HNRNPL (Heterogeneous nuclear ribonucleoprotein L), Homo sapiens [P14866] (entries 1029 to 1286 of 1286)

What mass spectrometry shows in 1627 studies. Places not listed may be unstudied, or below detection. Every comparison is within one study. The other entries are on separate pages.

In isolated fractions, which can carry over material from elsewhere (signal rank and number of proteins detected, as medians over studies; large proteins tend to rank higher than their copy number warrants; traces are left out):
- frontal cortex, sarkosyl-insoluble fraction — rank 360 of 2100 (1 study)
- KM12L4a cells, culture medium — rank 410 of 2700 (1 study)
- kidney tubulointerstitium, extracellular matrix-enriched fraction — rank 310 of 1500 (1 study)
- SK-N-AS cells, plasma membrane — rank 520 of 4400 (1 study)
- HL-60 cells, SMA-resistant membranes — rank 290 of 1400 (1 study)
- SH-SY5Y cells, extracellular neuromelanin-like granules — rank 340 of 1900 (1 study)
- PC-3 cells, extracellular vesicles — rank 470 of 3600 (1 study)
- BEL-1 cells, cell surface — rank 380 of 2300 (1 study)
- SEM cells, cell surface — rank 400 of 2400 (1 study)
- HEK293 cells, extracellular vesicles — rank 230 of 770 (1 study)
- KE-37 cells, centrosomes — rank 450 of 3000 (1 study)
- fibroblasts, culture medium — rank 340 of 1700 (1 study)
- Kelly cells, plasma membrane — rank 480 of 3400 (1 study)
- SH-SY5Y cells, cell surface — rank 400 of 2300 (1 study)
- HCT116 cells, nucleoli — rank 260 of 970 (1 study)
- HAP1 cells, mitochondria — rank 440 of 2700 (1 study)
- HS-5 cells, culture medium — rank 380 of 1900 (1 study)
- K562 cells, lysosomes — rank 530 of 3700 (1 study)
- EBV B lymphoblastoid cells, cell surface — rank 460 of 2700 (1 study)
- liver, low-speed pellet — rank 530 of 3600 (1 study)
- hippocampus, lysis buffer extract — rank 580 of 4300 (1 study)
- skin, cellular extract — rank 340 of 1500 (1 study)
- 16HBE14o- cells, microvesicles (Homo sapiens with Mycobacteroides abscessus) — rank 600 of 4500 (1 study)
- neuroblastoma tumoroids, culture medium — rank 310 of 1200 (1 study)
- umbilical vein endothelial cells, mitochondria — rank 480 of 2900 (1 study)
- LN-308 cells, culture medium — rank 290 of 1100 (1 study)
- OMM2.5 cells, extracellular vesicles — rank 360 of 1600 (1 study)
- HEK293 cells, soluble fraction — rank 600 of 4300 (1 study)
- ARH-77 cells, cell surface — rank 460 of 2500 (1 study)
- SK-N-BE(2)-C cells, plasma membrane — rank 640 of 4900 (1 study)
- iPSC-derived cardiac fibroblast matrix, decellularized extracellular matrix — rank 700 of 5700 (1 study)
- AMO-1 cells, cell surface — rank 470 of 2600 (3 studies, 140 to 740)
- HEK293F cells, microsomes — rank 560 of 3500 (1 study)
- cancer-associated myofibroblasts, culture medium — rank 300 of 1000 (1 study)
- angular gyrus, Sarkosyl-soluble fraction — rank 600 of 4000 (1 study)
- RPMI 8226 cells, cell surface — rank 510 of 2900 (2 studies, 460 to 560)
- myotubes, culture medium — rank 480 of 2500 (1 study)
- DiFi cells, extracellular nanoparticles — rank 350 of 1300 (1 study)
- HIPEC cells, extracellular vesicles (Homo sapiens with Human betaherpesvirus 5) — rank 460 of 2300 (1 study)
- glioblastoma cells, culture medium — rank 470 of 2300 (2 studies, 280 to 660)
- TOM-1 cells, cell surface — rank 470 of 2300 (1 study)
- frontal cortex, aggregate-depleted supernatant — rank 390 of 1500 (1 study)
- KOPN-8 cells, cell surface — rank 460 of 2100 (1 study)
- induced pluripotent stem cells, mitochondria-enriched membranes — rank 580 of 3300 (1 study)
- fibroblasts, organelles (Homo sapiens with Murine respirovirus) — rank 840 of 6700 (1 study)
- MM.1S cells, cell surface — rank 550 of 2900 (1 study)
- K562 cells, extracellular vesicles — rank 440 of 1700 (2 studies, 220 to 650)
- HEK293 cells, mitochondria — rank 620 of 3400 (5 studies, 520 to 770)
- retinal pigment epithelium, mitochondria-enriched fraction — rank 700 of 4100 (1 study)
- vascular smooth muscle cells, extracellular vesicles — rank 680 of 3900 (1 study)
- aorta, whole extract — rank 480 of 2000 (1 study)
- myoblasts, membranes — rank 600 of 3000 (1 study)
- 3D bone model, culture medium — rank 530 of 2300 (1 study)
- NCI-H2081 cells, culture medium — rank 420 of 1400 (1 study)
- myeloma plasma cells, cell surface — rank 500 of 2000 (1 study)
- MOLM-14 cells, extracellular vesicles — rank 590 of 2800 (1 study)
- Caco-2 cells, membranes — rank 580 of 2600 (1 study)
- LAPC-4 cells, extracellular vesicles — rank 840 of 5600 (1 study)
- PLB-985 cells, extracellular vesicles — rank 450 of 1500 (1 study)
- HIPEC cells, extracellular vesicles — rank 550 of 2200 (1 study)
- THP-1 cells, culture medium — rank 520 of 2000 (1 study)
- umbilical vein endothelial cells, mitochondria (Homo sapiens with Acinetobacter baumannii) — rank 590 of 2600 (1 study)
- bronchial epithelial cells, mucus — rank 740 of 4000 (1 study)
- IMR-90 cells, soluble fraction — rank 1000 of 7100 (1 study)
- NBL-S cells, plasma membrane — rank 830 of 4800 (1 study)
- IMR-5 cells, plasma membrane — rank 820 of 4500 (1 study)
- nasal epithelial cells, mucus — rank 770 of 4000 (1 study)
- HEK293F cells, cytoplasm — rank 940 of 5700 (1 study)
- Huh7 cells, cytoplasm — rank 940 of 5700 (1 study)
- lung, soluble fraction — rank 600 of 2300 (1 study)
- U2OS cells, mitochondria-enriched membranes — rank 780 of 3900 (1 study)
- HEK293T cells, extracellular vesicles — rank 610 of 2300 (4 studies, 480 to 1100)
- adipocytes, mitochondria — rank 580 of 2000 (1 study)
- NB-EBC1 cells, plasma membrane — rank 930 of 5000 (1 study)
- MDA-MB-231 cells, sheddome supernatant — rank 600 of 2100 (1 study)
- SiHa cells, cytoplasm — rank 620 of 2200 (1 study)
- LNCaP cells, extracellular vesicles — rank 830 of 3800 (1 study)
- metastatic melanoma tissue, extracellular vesicles — rank 1100 of 6000 (1 study)
- hippocampus, RIPA buffer extract — rank 960 of 4200 (1 study)
- MRC-5 cells, membranes — rank 800 of 2800 (1 study)
- liver, microsomes — rank 970 of 3800 (1 study)
- neuroblastoma xenograft, plasma membrane — rank 1000 of 4400 (1 study)
- HEK293F cells, cytosol — rank 850 of 2900 (1 study)
- ASC52telo cells, extracellular vesicles — rank 990 of 3700 (1 study)
- iPSC-derived astrocytes, extracellular vesicles (Homo sapiens with JC polyomavirus) — rank 980 of 3600 (1 study)
- PC-3 cells, membranes — rank 1300 of 4600 (1 study)
- cerebral cortex, synaptoneurosomes — rank 1400 of 5400 (1 study)
- A549 cells, early endosomes (Homo sapiens with Influenza A virus) — rank 1800 of 7400 (1 study)
- A549 cells, late endosomes (Homo sapiens with Influenza A virus) — rank 1900 of 7200 (1 study)

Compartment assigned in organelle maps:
- nucleus — NCI-H1975 cells, NCI-H2009 cells, NCI-H727 cells, MRC-5 cells, fibroblasts, U2OS cells, liver, HEK293 cells, SGBS adipocytes, SGBS preadipocytes, THP-1 cells, iNeurons, HCT116 cells, CFBE41o- cells

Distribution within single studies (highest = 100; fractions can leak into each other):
- bone cancer cell lines 100, haematopoietic and lymphoid cancer cell lines 92, endometrium cancer cell lines 84, autonomic ganglia cancer cell lines 78, down to pleura cancer cell lines 38
- fractions of HEK293 cells: whole 100, crude membranes 91, cytosol 55, plasma membrane 14
- HCC1599 cells 100, MDA-MB-453 cells 72, MDA-MB-468 cells 72, HCC2157 cells 64, down to MDA-MB-231 cells 54
- embryoid bodies 100, induced pluripotent stem cells 88, foreskin fibroblasts 49
- embryonic stem cells 100, embryoid bodies 100, foreskin fibroblasts 58
- RS4;11 cells cell surface 100, REH cells cell surface 88, BV-173 cells cell surface 61, SUP-B15 cells cell surface 51, down to KOPN-8 cells cell surface 33
- A375 cells 100, RPMI-7951 cells 99, G-361 cells 71, SK-MEL-1 cells 67, down to SK-MEL-3 cells 49
- SU.86.86 cells 100, TT cells 71, KYSE-270 cells 65, COR-L24 cells 46
- MIA PaCa-2 cells 100, PL45 cells 81, AsPC-1 cells 75, Hs 766T cells 47
- embryonic stem cells 100, 2102Ep cells 62, foreskin fibroblasts 37
- PNT2 cells membranes 100, SK-BR-3 cells membranes 94, Caco-2 cells membranes 31
- induced pluripotent stem cells 100, iPSC-derived endothelial cells 25, HUVEC 17
- stromal vascular fraction 100, white adipose tissue 52, adipocytes 27
- fractions of neural stem cells: nucleus 100, cytosol 20, whole 17
- fractions of HEK293T cells: microsomes 100, whole 96, REEP5-positive ER membrane vesicles 41
- fractions of aorta: heparin cation exchange peak 100, whole extract 54, anion exchange late peak 15
- fractions of MDA-MB-231 cells: small extracellular vesicles 100, blebbisomes 56, large extracellular vesicles 28, motile vesicles 21

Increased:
- HSL siRNA knockdown vs control GFP siRNA [conditioned medium of human adipocytes differentiated in culture from adipose-derived stem cells]: 1.7-fold (n=8)
- triple-negative breast tumor vs matched adjacent non-tumor tissue [surgically resected breast tissue from patients with triple-negative breast cancer]: 1.6-fold (n=9)
- Barrett's esophagus vs normal esophagus [esophageal biopsies from humans]: 1.8-fold (n=5)
- eosinophilic esophagitis vs healthy control [esophageal epithelial biopsies from adults]: 1.6-fold (n=10)
- neoplastic parenchyma vs histologically healthy acinar parenchyma [microdissected parenchymal regions of pancreas from pancreatic ductal adenocarcinoma patients]: 1.5-fold (n=9)
- V8 protease (24 h) vs vehicle control [culture medium of human HaCaT keratinocytes]: 2-fold (n=5)
- GTPBP8 knockout vs wild type [mitochondria isolated from human HEK293 cells]: 2-fold (n=3)
- HNF4A DNA-binding domain deletion vs wild type, at day 9 [hepatic progenitor cells (day 9 of differentiation) derived from human embryonic stem cells]: 1.8-fold (n=4)
- poliovirus (3 h) vs mock [polysomes isolated from human Huh7 cells]: 2.2-fold (n=3)
- poliovirus (4 h) vs mock [polysomes isolated from human Huh7 cells]: 4.6-fold (n=3)
- FAM134A/B/C triple knockout vs wild type [day-12 induced neurons derived from human H9 embryonic stem cells]: 1.4-fold (n=3)
- FAM134A/B/C, TEX264 and CCPG1 quintuple knockout vs wild type [day-12 induced neurons derived from human H9 embryonic stem cells]: 2-fold (n=3)
- CCPG1 loss added to FAM134A/B/C and TEX264 quadruple knockout (quintuple vs quadruple knockout) [day-12 induced neurons derived from human H9 embryonic stem cells]: 1.6-fold (n=3)
- iPSC 201B7 vs parental dermal fibroblasts [human induced pluripotent stem cells 201B7 vs human dermal fibroblasts HDF1388 in culture]: 2.7-fold (n=3)
- aneurysm tissue without thrombus vs control aorta [infrarenal abdominal aorta tissue from human adults]: 1.6-fold (n=5)
- JC polyomavirus infection (day 14) vs mock infection [small extracellular vesicles from the supernatant of human iPSC-derived astrocytes]: 2.6-fold (n=4)
- JC polyomavirus infection (day 21) vs mock infection [small extracellular vesicles from the supernatant of human iPSC-derived astrocytes]: 8.3-fold (n=4)
- JC polyomavirus infection (day 28) vs mock infection [small extracellular vesicles from the supernatant of human iPSC-derived astrocytes]: 6.2-fold (n=4)
- TNFα and IL-1β stimulation (14 days) vs unstimulated [small extracellular vesicles from the supernatant of human iPSC-derived astrocytes]: 4.7-fold (n=5)
- day 5 vs day 0 of doxycycline-induced NGN3 differentiation [human NGN3-inducible iPSC-derived neurons (NGN3m line) differentiated in culture]: 1.8-fold (n=3)
- day 5 vs day 3 of doxycycline-induced NGN3 differentiation [human NGN3-inducible iPSC-derived neurons (NGN3m line) differentiated in culture]: 1.5-fold (n=3)
- day 7 of differentiation vs day 0 iPSCs [human Ff-I01 iPSCs differentiated into hepatocyte-like cells in 2D culture]: 1.6-fold (n=3)
- activation for 6 h vs unstimulated [human Jurkat T cells]: 1.6-fold (n=3)
- hepatocellular carcinoma vs intrahepatic cholangiocarcinoma on normal liver [fresh-frozen tumour tissue from patients with liver or bile duct cancers]: 2-fold (n=6)
- lymphocyte-rich hepatocellular carcinoma vs adjacent normal tissue [formalin-fixed paraffin-embedded liver tissue from patients with hepatocellular carcinoma]: 2-fold (n=13)
- severe alcohol-related hepatitis vs healthy liver [RIPA-insoluble protein fraction of human liver tissue]: 2-fold (n=11)
- lung adenocarcinoma vs matched adjacent normal lung [surgically resected lung tissue from lung adenocarcinoma patients]: 1.6-fold (n=22)
- large cell neuroendocrine carcinoma vs adenocarcinoma [early-stage non-small cell lung cancer tumours]: 1.4-fold (n=10)
- co-culture with neural progenitor cells vs spheroids alone [human MCF-7 breast cancer cells FACS-sorted from 3D spheroids]: 1.6-fold (n=4)
- 100 nM crenolanib vs DMSO control [extracellular vesicles secreted by human MOLM-14 acute myeloid leukemia cells]: 1.6-fold (n=3)
- 10 nM crenolanib plus 50 nM HPI-1 vs DMSO control [extracellular vesicles secreted by human MOLM-14 acute myeloid leukemia cells]: 1.4-fold (n=3)
- pancreatoblastoma vs normal [formalin-fixed paraffin-embedded pancreas tissue from people]: 1.9-fold (n=9)
- psoriatic lesional skin vs healthy skin [skin biopsies of human volunteers and psoriasis patients]: 2.8-fold (n=5)
- lesional vs normally looking skin of psoriasis patients [skin biopsies of human volunteers and psoriasis patients]: 1.7-fold (n=5)
- synovial sarcoma vs undifferentiated pleomorphic sarcoma [formalin-fixed paraffin-embedded soft tissue sarcoma tumours from patients]: 2-fold (n=8)
- TNF plus cycloheximide (24 h) vs before treatment [culture supernatant of human THP-1 cells]: 1.5-fold (n=4)
- TNF plus Smac mimetic plus IDN-6556 (7 h) vs untreated [culture supernatant of human U937 cells]: 2-fold (n=4)

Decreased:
- 22Rv1 prostate cancer cells vs benign RWPE-1 cells, both in MEM [human 22Rv1 prostate cancer cells vs human RWPE-1 benign prostate epithelial cells]: 1.8-fold (n=3)
- EBV infection (7 days) vs uninfected [primary B cells isolated from human peripheral blood and cultured]: 1.4-fold (n=3)
- EBV infection (14 days) vs uninfected [primary B cells isolated from human peripheral blood and cultured]: 1.4-fold (n=3)
- EBV infection (28 days) vs uninfected [primary B cells isolated from human peripheral blood and cultured]: 1.4-fold (n=3)
- TWS119 (7 µmol/L) vs DMSO [chronically stimulated human primary CD8+ T cells expanded in culture]: 1.6-fold (n=3)
- day 70 vs day 0 of differentiation [human cerebral organoids derived from stem cells]: 1.4-fold (n=4)
- day 120 vs day 0 of differentiation [human cerebral organoids derived from stem cells]: 1.5-fold (n=4)
- conversion into adipocyte-like cells vs non-converted fibroblasts [normal human dermal fibroblasts cultured in vitro]: 1.8-fold (n=6)
- 3D bioreactor vs 2D plate culture, exomeres [conditioned medium of human DiFi colorectal cancer cells]: 15-fold (n=3)
- 3D bioreactor vs 2D plate culture, supermeres [conditioned medium of human DiFi colorectal cancer cells]: quantified only in Supermere 2D (n=3)
- tangle-bearing neurons from Alzheimer's disease vs control neurons [laser-microdissected hippocampal neurons (CA1 and subiculum) from post-mortem human brain]: 1.9-fold (n=11)
- ionizing radiation-induced senescence vs proliferating cells [human hTERT RPE-1 retinal pigment epithelial cells]: 2.1-fold (n=4)
- day 1 vs day 0 of neuronal differentiation [H9 human embryonic stem cells differentiating into induced neurons by NGN2 induction]: 1.3-fold (n=2)
- day 2 vs day 0 of neuronal differentiation [H9 human embryonic stem cells differentiating into induced neurons by NGN2 induction]: 1.5-fold (n=2)
- day 4 vs day 0 of neuronal differentiation [H9 human embryonic stem cells differentiating into induced neurons by NGN2 induction]: 1.5-fold (n=2)
- day 6 vs day 0 of neuronal differentiation [H9 human embryonic stem cells differentiating into induced neurons by NGN2 induction]: 1.4-fold (n=2)
- day 40 neurons vs undifferentiated iPSCs [human iPSC-derived NGN2-induced glial-free excitatory neurons (igNeurons) differentiated from iPSCs]: 1.7-fold (n=3)
- day 60 vs day 5 of maturation, cTnC D65A mutant [human iPSC-derived cardiomyocytes]: 1.8-fold (n=3)
- iPSC-derived endothelial cells (day 21) vs undifferentiated iPSCs [human iPSC-derived endothelial cells vs human induced pluripotent stem cells]: 3.1-fold (n=3)
- day 21 of differentiation vs day 0 iPSCs [human Ff-I01 iPSCs differentiated into hepatocyte-like cells in 2D culture]: 2.1-fold (n=3)
- heat shock (0 h recovery) vs mock shock [NP-40-soluble proteins of human K562 cells]: 1.6-fold (n=3)
- heat shock (1 h recovery) vs mock shock [NP-40-soluble proteins of human K562 cells]: 1.4-fold (n=3)
- heat shock (2 h recovery) vs mock shock [NP-40-soluble proteins of human K562 cells]: 1.5-fold (n=3)
- heat shock (3 h recovery) vs mock shock [NP-40-soluble proteins of human K562 cells]: 1.4-fold (n=3)
- MYLIP knockdown vs non-targeting control [lysosomes isolated by Lyso-IP from human K562 CRISPRi cells (total lysosomal extract)]: 1.8-fold (n=3)
- ATP6V1E1 knockdown vs non-targeting control [lysosomes isolated by Lyso-IP from human K562 CRISPRi cells (total lysosomal extract)]: 2.6-fold (n=3)
- differentiation day 4 (96 h) vs proliferating myoblasts (day -1) [immortalized human KM155C25 skeletal muscle satellite cells]: 1.4-fold (n=3)
- LNCaP prostate cancer cells vs benign RWPE-1 cells, both in MEM [human LNCaP prostate cancer cells vs human RWPE-1 benign prostate epithelial cells]: 1.7-fold (n=3)
- CL1-5 cell line vs CL1-0 cell line [membrane proteins from human lung adenocarcinoma cell lines]: 3.4-fold (n=3)
- M1 macrophages vs monocytes [monocyte-derived myeloid cells from healthy human blood donors vs monocytes from healthy human blood donors]: 1.7-fold (n=3)
- M2 macrophages vs monocytes [monocyte-derived myeloid cells from healthy human blood donors vs monocytes from healthy human blood donors]: 1.7-fold (n=3)
- palbociclib (7 days) vs DMSO, in serum-containing medium [human MDA-MB-231 breast cancer cells]: 1.7-fold (n=2)
- palbociclib (7 days) vs DMSO, serum-free medium for the last 24 h [human MDA-MB-231 breast cancer cells]: 1.5-fold (n=3)
- formalin-fixed paraffin-embedded vs fresh frozen preservation [WHO grade I meningioma tumour tissue from patients]: 1.9-fold (n=8)
- day 59 duct-like organoids vs day 13 pancreatic progenitors [pancreatic cells differentiated in vitro from human embryonic stem cell line HUES8]: 1.4-fold (n=3)
- PC3 prostate cancer cells vs benign RWPE-1 cells, both in MEM [human PC3 prostate cancer cells vs human RWPE-1 benign prostate epithelial cells]: 2.1-fold (n=3)
- day 18 vs day 0 of neuronal induction, 2D culture [human ReNcell neural stem cells differentiated into neurons]: 1.4-fold (n=2)
- palbociclib alone (enlarged) vs palbociclib plus Torin1 for 6 days [human RPE1 cells arrested in G1 with palbociclib]: 1.4-fold (n=3)
- 6 h recovery vs no recovery after 1.75 mM formaldehyde, wild type [DNA-cross-linked proteins purified (PxP) from human RPE1 cells]: 4.3-fold (n=3)
- 6 h recovery vs no recovery after 1.75 mM formaldehyde, CSB knockout [DNA-cross-linked proteins purified (PxP) from human RPE1 cells]: 4.4-fold (n=3)
- lytic reactivation vs latent, both UV-crosslinked [XRNAX interphase extracts from KSHV-infected human TREx-BCBL1-RTA cells]: 3.7-fold (n=2)
- osteoblastic vs osteolytic prostate cancer bone metastasis [decalcified lumbar vertebral cancellous bone from human cadavers]: 1.6-fold (n=14)

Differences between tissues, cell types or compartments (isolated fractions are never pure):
- embryonal carcinoma cells vs foreskin fibroblasts [Homo sapiens]: 1.8-fold higher (n=3)
- primary adipocytes vs stromal vascular fraction [Homo sapiens]: 3.5-fold lower (n=7)
- nucleus vs cytosol, resting cells [Homo sapiens CD4+ T cells]: 17-fold higher (n=3)
- isolated cerebral vessels vs bulk cortical tissue [cortical brain tissue of healthy adult humans]: 2.2-fold higher (n=4)
- nucleus vs cytoplasm in mock-infected cells [Homo sapiens cultured cells]: 120-fold higher (n=4)
- cultured fibroblasts vs cultured keratinocytes [Homo sapiens]: 2.7-fold lower (n=5)
- exomeres vs extracellular vesicle pellet, 3D culture [conditioned medium of human DiFi colorectal cancer cells]: 12-fold lower (n=3)
- supermeres vs extracellular vesicle pellet, 3D culture [conditioned medium of human DiFi colorectal cancer cells]: quantified only in EV pellet 3D (n=3)
- embryonic stem cells vs foreskin fibroblasts [Homo sapiens]: 2.5-fold higher (n=3)
- epithelium overlying fibroblastic foci vs IPF alveoli [laser-capture microdissected formalin-fixed lung tissue from humans]: 2.2-fold higher (n=11)
- fibroblastic foci vs IPF alveoli [laser-capture microdissected formalin-fixed lung tissue from humans]: 1.5-fold higher (n=12)
- fibroblasts vs iPSCs [Homo sapiens]: 1.8-fold lower (n=3)
- foreskin fibroblasts vs H9 embryonic stem cells [Homo sapiens]: 1.6-fold lower (n=3)
- foreskin fibroblasts vs HS980 embryonic stem cells [Homo sapiens]: 1.7-fold lower (n=3)
- nuclear vs cytoplasmic fraction, mock-infected [Homo sapiens foreskin fibroblasts]: 93-fold higher (n=3)
- plasma membrane vs crude membrane in hCMEC/D3 cells [Homo sapiens hCMEC/D3 cells]: 2-fold lower (n=3)
- plasma membrane vs whole cell lysate [Homo sapiens HEK293 cells]: 6.4-fold lower (n=3)
- nuclear fraction vs cytoplasmic fraction [Homo sapiens HEK293F cells]: 39-fold higher (n=4)
- HUVECs vs iPSCs [Homo sapiens]: 4.1-fold lower (n=3)
- neurites vs somata, wild-type ZNF804A [Homo sapiens iPSC-derived cortical neurons]: 2.2-fold lower (n=5)
- 30,000 g pellet vs 10,000 g pellet [extracellular vesicles from conditioned medium of human Jurkat cells]: 1.5-fold lower (n=3)
- 100,000 g pellet vs 10,000 g pellet [extracellular vesicles from conditioned medium of human Jurkat cells]: 1.8-fold lower (n=3)
- CD44-negative GLAST-negative oligodendrocyte-like cells vs CD44-positive GLAST-positive astrocyte-like cells [sorted cells of the IDH1-mutant astrocytoma-derived line LGG275 after growth factor withdrawal]: 1.6-fold higher (n=3)
- blood vessels vs alveoli [laser-microdissected formalin-fixed paraffin-embedded lung sections from people with idiopathic pulmonary fibrosis]: 2-fold lower (n=3)
- MoVes vs small EVs [extracellular vesicles from human MDA-MB-231 breast cancer cells]: 4.4-fold lower (n=3)
- nucleus vs whole cell input [human neural stem cells]: 5.8-fold higher (n=4)
- nucleus vs cytosol [human neural stem cells]: 5-fold higher (n=4)
- stroma vs tumor epithelium [Homo sapiens]: 2.8-fold lower (n=15)
- RKO cells vs iPSCs [Homo sapiens]: 1.6-fold lower (n=3)
- tumor cell compartment vs stroma compartment, primary tumor [Homo sapiens]: 3.6-fold higher (n=12)
- small membrane-bound remnants vs cell lysate [human SW480 colorectal cancer cells]: 7.3-fold lower (n=3)
- large extracellular vesicles vs cell lysate [human SW620 colorectal cancer cells]: 82-fold lower (n=3)
- small membrane-bound remnants vs cell lysate [human SW620 colorectal cancer cells]: 4.5-fold lower (n=3)
- extruded nanovesicles vs whole cell lysate [Homo sapiens trophectoderm stem cells]: 2-fold lower (n=5)
- whole adipose tissue vs stromal vascular fraction [Homo sapiens]: 1.7-fold lower (n=7)

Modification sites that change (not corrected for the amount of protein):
- K264 acetylation (P14866): HDAC3 knockout with catalytically inactive HDAC3 vs wild type [human HAP1 cells]: 1.9-fold higher (n=3)
- K302 acetylation (P14866): HDAC3 knockout with catalytically inactive HDAC3 vs wild type [human HAP1 cells]: 1.6-fold higher (n=3)
- K411 acetylation (P14866): HDAC3 knockout with catalytically inactive HDAC3 vs wild type [human HAP1 cells]: 1.7-fold higher (n=3)
- K455 acetylation (P14866): HDAC3 knockout with catalytically inactive HDAC3 vs wild type [human HAP1 cells]: 1.7-fold higher (n=3)
- K475 acetylation (P14866): HDAC3 knockout with catalytically inactive HDAC3 vs wild type [human HAP1 cells]: 1.5-fold higher (n=3)
- K538 acetylation (P14866): HDAC3 knockout with catalytically inactive HDAC3 vs wild type [human HAP1 cells]: 1.6-fold higher (n=3)
- K62 acetylation (P14866): MS-275 (3 µM, 6 h) vs untreated [human HAP1 cells]: 1.4-fold higher (n=3)
- S101 phosphorylation (P14866): activation for 18 h vs unstimulated [human Jurkat T cells]: 2.4-fold higher (n=3)
- S101 phosphorylation (P14866): 4 days vs 0 min of differentiation [human pluripotent stem cells differentiating into cerebral organoids]: 1.3-fold higher (n=4)
- S101 phosphorylation (P14866): 8 days vs 0 min of differentiation [human pluripotent stem cells differentiating into cerebral organoids]: 1.4-fold higher (n=4)
- S185 phosphorylation (P14866): CT45 siRNA vs control siRNA, carboplatin [human 59M ovarian cancer cells]: 2-fold lower (n=4)
- S185 phosphorylation (P14866): monkeypox virus infection (24 h) vs mock [human foreskin fibroblast HFF-1 cells]: quantified only in MPXV 24 h (n=5)
- S185 phosphorylation (P14866): vvDD-IL2 vaccinia virus infection vs mock [human PANC-1 pancreatic carcinoma cells]: 2.1-fold higher (n=4)
- S29 phosphorylation (P14866): 30 min anti-IgM stimulation vs unstimulated, both with DMSO solvent [human BL-2 Burkitt lymphoma cells]: 1.5-fold lower (n=2)
- S291 phosphorylation (P14866): vvDD-IL2 vaccinia virus infection vs mock [human PANC-1 pancreatic carcinoma cells]: 2.6-fold higher (n=4)
- S298 phosphorylation (P14866): vvDD-IL2 vaccinia virus infection vs mock [human PANC-1 pancreatic carcinoma cells]: 3.8-fold higher (n=4)
- S52 phosphorylation (P14866): PPP1R9B knockout vs parental cells [human MDA-MB-231 breast cancer cells]: 3.2-fold higher (n=3)
- S52 phosphorylation (P14866): cisplatin for 24 h vs untreated, V5 control cells [human OVCAR5 ovarian cancer cells]: 2-fold lower (n=4)
- S52 phosphorylation (P14866): cisplatin for 24 h vs untreated, V5-CT45 cells [human OVCAR5 ovarian cancer cells]: 2.2-fold lower (n=4)
- S52 phosphorylation (P14866): vvDD-IL2 vaccinia virus infection vs mock [human PANC-1 pancreatic carcinoma cells]: 1.4-fold higher (n=4)
- S52 phosphorylation (P14866): DYRK1A(WT)-SFB overexpression vs parental [human RPE-1 retinal pigment epithelial cells]: 1.4-fold lower (n=4)
- S52 phosphorylation (P14866): LB-100 (4 µM, 12 h) vs untreated [human SW-480 colorectal adenocarcinoma cells]: 1.6-fold lower (n=4)
- S544 phosphorylation (P14866): copanlisib plus subasumstat (24 h) vs vehicle control (24 h) [human pancreatic ductal adenocarcinoma cells]: 1.9-fold higher (n=3)
- S544 phosphorylation (P14866): USP7 inhibitor (2 h) vs untreated [human retinal pigment epithelial cells]: 1.9-fold higher (n=3)
- S544 phosphorylation (P14866): USP7 inhibitor (4 h) vs untreated [human retinal pigment epithelial cells]: 4.3-fold higher (n=2)
- S589 phosphorylation (P14866): 10% serum (10 min) vs untreated [human BT-474 cells]: 6-fold lower (n=4)
- S589 phosphorylation (P14866): 10% serum (10 min) vs untreated [human cardiac myocytes (HCM) in culture]: 7.8-fold lower (n=4)
- S589 phosphorylation (P14866): 10% serum (10 min) vs untreated [human DLD-1 cells]: 2.1-fold lower (n=4)
- S589 phosphorylation (P14866): 10% serum (10 min) vs untreated [human ML-1 cells]: 3.5-fold lower (n=4)
- S589 phosphorylation (P14866): cisplatin for 24 h vs untreated, V5-CT45 cells [human OVCAR5 ovarian cancer cells]: 1.8-fold lower (n=4)
- T487 phosphorylation (P14866): vvDD-IL2 vaccinia virus infection vs mock [human PANC-1 pancreatic carcinoma cells]: 1.4-fold lower (n=4)
- T487 phosphorylation (P14866): USP7 inhibitor (2 h) vs untreated [human retinal pigment epithelial cells]: 1.7-fold higher (n=3)
- T487 phosphorylation (P14866): USP7 inhibitor (4 h) vs untreated [human retinal pigment epithelial cells]: 3.4-fold higher (n=2)
- T63 phosphorylation (P14866): 10% serum (10 min) vs untreated [human DLD-1 cells]: 4.7-fold higher (n=4)
- Y47 phosphorylation (P14866): imatinib vs untreated in K562 [human K562 chronic myeloid leukemia cells and their imatinib-resistant derivative ImR]: 1.7-fold higher (n=4)
- Y574 phosphotyrosine (P14866): ETC-159 (56 h) vs vehicle [orthotopic xenograft tumours of human HPAF-II pancreatic cancer cells in NSG mice]: quantified only in vehicle (n=5)
- Y92 phosphorylation (P14866): 30 min anti-IgM stimulation vs unstimulated, both with DMSO solvent [human BL-2 Burkitt lymphoma cells]: 4.4-fold higher (n=2)